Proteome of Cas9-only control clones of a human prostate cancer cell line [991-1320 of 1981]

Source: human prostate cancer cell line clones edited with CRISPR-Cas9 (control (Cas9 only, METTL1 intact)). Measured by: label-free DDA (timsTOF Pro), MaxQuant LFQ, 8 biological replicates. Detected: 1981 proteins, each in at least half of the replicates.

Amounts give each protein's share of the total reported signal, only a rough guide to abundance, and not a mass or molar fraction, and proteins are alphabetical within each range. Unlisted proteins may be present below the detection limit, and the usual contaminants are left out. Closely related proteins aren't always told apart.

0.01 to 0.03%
- AAAS
- AARS1
- ABCF3
- ACBD3
- ACP1
- ACTL6A
- ADAM15
- ADRM1
- AHSA1
- AJUBA
- AKAP12
- ANK3
- ANXA6
- AP2A1
- AP3M1
- APOD
- APRT
- ARF4
- ARHGEF1
- ASDURF
- ASF1B
- ATP1B3
- ATP2A2
- ATP5F1EP2/ATP5F1E
- ATP5MK
- ATP6V1D
- BAX
- BBX
- BCAP31
- BCAR3
- BCCIP
- BCL10
- BCLAF1
- BHLHE40
- BLZF1
- BMS1
- CALCOCO2
- CAPG
- CAPN2
- CAPZB
- CC2D1A
- CCNB1
- CD2BP2
- CDK4
- CETN2
- CHD8
- CHORDC1
- CIRBP
- CKAP2L
- CLIP1
- CLNS1A
- CLU
- CNN2
- COPA
- COPG1
- COPS6
- CORO1B
- COX6B1
- CPNE1
- CRYBG1
- CSNK2B
- CSRP1
- CTNND1
- CTSA
- CTSB
- CUL4B
- CYB5R3
- DARS2
- DBI
- DCTN4
- DDX47
- DDX56
- DDX6
- DFFA
- DHX16
- DHX30
- DIAPH2
- DIDO1
- DLGAP4
- DNAJC7
- DPYSL2
- DSC2
- DUS3L
- EDIL3
- EFHD2
- EFTUD2
- EIF1/EIF1B
- EIF2AK2
- EIF3D
- ELAVL2
- ELOB
- EMD
- ESYT1
- F11R
- FAR1
- FBL
- FKBP3
- GAR1
- GBA1
- GET3
- GFM1
- GFPT1
- GIGYF2
- GLRX
- GLRX3
- GNS
- GPATCH4
- GPD1L
- GSDMA
- GSDMD
- GSN
- GSTO1
- GTF2B
- GTF3C3
- HAPLN1
- HARS1
- HCFC1
- HIF1A
- HK1
- HLTF
- HSDL2
- HSPA4L
- HSPBP1
- HYLS1
- ICAM1
- IGF2R
- ISCU
- ITGA6
- ITGAV
- ITPA
- KARS1
- KAT7
- KDM5B
- KLC1
- KLF5
- KMT2A
- KPNA1
- KRT8
- LAMB2
- LAMP1
- LETM1
- LLPH
- LRATD2
- LRPAP1
- LRRC47
- LSM14B
- LUC7L2
- LUZP1
- MANF
- MAPK1
- MARCKSL1
- MCM5
- MCRS1
- MIA3
- MID1IP1
- MKI67
- MPDZ
- MRPL19
- MRPL47
- MRPS18B
- MRPS21
- MRPS22
- MRPS23
- MRPS25
- MSH6
- MTDH
- MYL12A/MYL12B/MYL9
- NAPA
- NDUFS5
- NFXL1
- NHERF1
- NIBAN2
- NOL11
- NOP14
- NPC2
- NSDHL
- NUDT21
- NUMA1
- NUP37
- NUP50
- NUP93
- OCIAD1
- ODC1
- OGDH
- ORC2
- OS9
- OTUD6B
- PAM16
- PAPSS1/PAPSS2
- PAWR
- PC
- PCF11
- PDCD4
- PDE12
- PDHB
- PEX19
- PGAM5
- PIH1D1
- PJA2
- PLAUR
- PLEKHB2
- PLK2
- PMPCA
- PNMA1
- PNPT1
- POF1B
- POLR2C
- POP1
- PPID
- PPIE
- PPL
- PPP4R2
- PRDX4
- PRELID1
- PRMT1
- PRPF31
- PSMA1
- PSMA4
- PSMB2
- PSMB3
- PSMB7
- PSMC6
- PSMD12
- PSMD3
- PUM1
- PYCR1
- PYCR2
- RAB14
- RAB5A/RAB5C
- RANBP3
- RARS1
- RAVER1
- RBIS
- RDH11
- RFC1
- RFC4
- RPA1
- RPAP3
- RPL23A
- RPL27
- RPL28
- RPL29
- RPL36
- RPL37A
- RPS23
- RPS24
- RPS7
- RRM1
- RRP36
- S100A16
- SAMHD1
- SART1
- SCAF11
- SDCBP
- SDF4
- SERPINB6
- SERPINE2
- SF3A2
- SLAIN2
- SLBP
- SLC25A5/SLC25A6
- SLC4A2
- SLIRP
- SLX9
- SMAP
- SMAP2
- SMARCD1
- SMARCD2
- SMN1
- SNX1
- SPAG9
- SRA1
- SRP54
- SRSF10
- SSR1
- STC2
- STEEP1
- STX18
- STX7
- SUCLG1
- SYAP1
- SYNJ2BP
- TARDBP
- TARS2
- TBC1D15
- TBCA
- TBCB
- TBL1XR1
- TCEA1
- TECR
- TFAM
- TFG
- THOC2
- TM9SF2
- TMEM109
- TNKS1BP1
- TNPO1
- TPP1
- TRIM32
- TRIP4
- TRIR
- TRPC4AP
- TSFM
- TSG101
- TSPYL1
- TTC4
- TWF2
- TXNDC17
- TYMS
- U2SURP
- UBAP2
- UBXN1
- UCK2
- UFD1
- UNC45A
- UQCRC1
- UTP18
- UTP3
- WASHC2A/WASHC2C
- WBP11
- WBP2
- WDR43
- XIAP
- XRCC5
- YEATS2
- ZC3H15
- ZNF217
- ZNF326
- ZNF346
- ZWINT